## Short and Swollen Root 1 (At5g02130) in Arabidopsis thaliana

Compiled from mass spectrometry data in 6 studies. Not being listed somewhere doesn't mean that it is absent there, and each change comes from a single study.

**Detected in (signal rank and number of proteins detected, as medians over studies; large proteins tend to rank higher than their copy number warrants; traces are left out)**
root	#2900 of 7800 (2 studies)
seedling	#3600 of 6100 (1 study)

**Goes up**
Arabidopsis thaliana Col-0 plants; carbon starvation vs control with carbon: 1.6-fold (n=4)
Arabidopsis thaliana Col-0 plants; nitrogen starvation vs control with nitrogen: 1.9-fold (n=4)
Arabidopsis thaliana plants; nitrogen starvation vs control with nitrogen, in atg5 knockout: 1.6-fold (n=4)

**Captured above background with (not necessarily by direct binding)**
mitochondria from flower buds of Arabidopsis thaliana expressing the IMTACT construct; IMTACT affinity-purified vs crude mitochondrial fraction, flower buds: quantified only in IMTACT bud (n=4)
streptavidin pull-downs of mitochondria from Arabidopsis thaliana root cell cultures; MTF BirA mitochondrial pull-down vs wild-type control pull-down: 3.1-fold (n=3)
mRACE affinity purifications from Arabidopsis thaliana root cultures; mRACE pull-down of MTF-labelled mitochondria vs wild-type negative control, root cultures: 4.5-fold (n=3)